Gnptab, N-acetylglucosamine-1-phosphotransferase subunits alpha/beta in Mus musculus

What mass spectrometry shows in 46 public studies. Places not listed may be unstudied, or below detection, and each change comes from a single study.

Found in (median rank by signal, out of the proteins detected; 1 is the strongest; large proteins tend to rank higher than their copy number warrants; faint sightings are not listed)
- pericytes; #530 of 5000 (1 study)
- mast cells; #1800 of 6600 (1 study)
- Th17 cells; #1800 of 6000 (1 study)
- T-cell blasts; #1900 of 4100 (1 study)
- cerebrospinal fluid; #1300 of 1900 (1 study)
- cortex; #1900 of 3700 (2 studies, 500 to 3400)
- ML-1 cells; #2900 of 7000 (1 study)
- colon epithelium (Mus musculus with Citrobacter rodentium); #3100 of 6300 (1 study)
- CD8+ T cells; #3700 of 7700 (1 study)
- cortical cultures (Mus musculus with Human alphaherpesvirus 1); #2700 of 4100 (1 study)
- bone marrow-derived macrophages; #3700 of 7000 (2 studies, 3200 to 4100)
- B cells; #3900 of 7500 (1 study)
- N9 microglia; #3600 of 6300 (1 study)
- brain; #3900 of 7600 (2 studies, 2500 to 5400)
- BV-2 cells; #3600 of 6200 (3 studies, 3300 to 5100)
- colon epithelial cells; #3900 of 7300 (2 studies, 3300 to 4400)
- spinal cord macrophages; #4200 of 8400 (1 study)
- cerebral cortex; #3800 of 6300 (1 study)
- astrocytes; #3800 of 6200 (1 study)
- T cells; #3900 of 6100 (1 study)
- MIN6 cells; #4700 of 8300 (1 study)
- fibroblasts; #4700 of 7900 (1 study)
- visceral adipose tissue; #5400 of 8700 (1 study)
- IMG microglial cells; #5100 of 7700 (2 studies, 4600 to 5500)
- subcutaneous adipose tissue; #5700 of 8700 (1 study)

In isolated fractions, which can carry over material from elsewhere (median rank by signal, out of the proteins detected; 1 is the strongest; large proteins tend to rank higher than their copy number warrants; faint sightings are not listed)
- embryonic stem cells, cell surface; #300 of 1000 (1 study)

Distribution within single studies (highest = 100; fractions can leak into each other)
- fractions of 4T1 cells: motile vesicles 100, 2800 g pellet 29, blebbisomes 16, small extracellular vesicles 9, down to large extracellular vesicles 6

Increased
- CD3/CD28 activation for 24 h vs non-stimulated, empty vector, in primary CD4+ T cells from mice transduced with an empty vector: 1.6× (n=4)
- CD3/CD28 activation for 48 h vs non-stimulated, empty vector, in primary CD4+ T cells from mice transduced with an empty vector: 1.9× (n=4)
- CRM12 C. rodentium-attached cells (6 dpi) vs uninfected, in EpCAM+ colonic epithelial cells sorted from distal colon of C57BL/6 mice: 1.3× (n=3)
- CYLD-deficient vs wild-type, day 3 of reprogramming, in mouse embryonic fibroblasts and early iPSC colonies during reprogramming with Yamanaka factors: 1.7× (n=3)
- day 3 vs day 0 of reprogramming, CYLD-deficient, in mouse embryonic fibroblasts and early iPSC colonies during reprogramming with Yamanaka factors: 1.5× (n=3)
- hepatocyte Tsc1 knockout with RagA GTP vs wild type, in livers of adult female mice after 24 h fasting: 1.8× (n=4)
- bleomycin-induced fibrosis at day 28 vs healthy day 0, in lung tissue of mice: 1.6× (n=4)
- day 21 vs day 7 of osteogenic differentiation, in matrix vesicles isolated from extracellular matrix of MC3T3-E1 mouse osteoblast cultures: 1.6× (n=3)
- 4F mini-oocytes (day 21) vs in vivo fully grown oocytes, in oocyte-like cells (mini-oocytes) induced in culture from mouse embryonic stem cells vs fully grown oocytes collected from ovaries of mice: 1.6× (n=3)
- Pkp2 conditional knockout vs control, in right ventricle of mice: 1.3× (n=5)

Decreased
- FOXK1 overexpression vs empty vector, both activated with CD3/CD28 for 24 h, in primary CD4+ T cells from mice transduced with a Foxk1 vector vs primary CD4+ T cells from mice transduced with an empty vector: 1.5× (n=4)
- FOXK1 overexpression vs empty vector, both activated with CD3/CD28 for 48 h, in primary CD4+ T cells from mice transduced with a Foxk1 vector vs primary CD4+ T cells from mice transduced with an empty vector: 1.5× (n=4)
- MARCH1 overexpression vs control vector, in cell-surface proteins captured from mouse M1 myeloid leukemia cells: 1.5× (n=5)
- Ndufs4 knockout vs non-targeting control, in allograft tumors of mouse melanoma cells grown in C57BL/6 mice: 1.6× (n=4)
- BB94 vs DMSO, in conditioned medium of cultured pancreatic cancer cells derived from KPCP mouse tumors: 1.9× (n=3)

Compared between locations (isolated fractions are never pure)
- MoVes vs small EVs, in extracellular vesicles from mouse 4T1 breast cancer cells: 12× higher (n=3)
- MoVes vs large EVs, in extracellular vesicles from mouse 4T1 breast cancer cells: 14× higher (n=3)
- exosomes vs parental cell lysate, in Mus musculus T-cell blasts: 4.2× lower (n=3)
- TIS vs parental cell lysate, in Mus musculus T-cell blasts: 3.4× lower (n=3)
- exosomes vs parental cell lysate, in Mus musculus T-cell blasts: 1.8× higher (n=3)

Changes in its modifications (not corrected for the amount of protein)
- S1229 phosphorylation (Q69ZN6): 32 °C vs 37 °C, both in 350 mOsm/l medium, in quiescent primary lung fibroblasts from mice, grown to confluence in culture: 2× higher (n=2)
- T657 O-GalNAc glycosylation (Q69ZN6): Galnt3 knockout vs wild type, in submandibular gland of six-month-old female mice: 1.3× lower (n=2)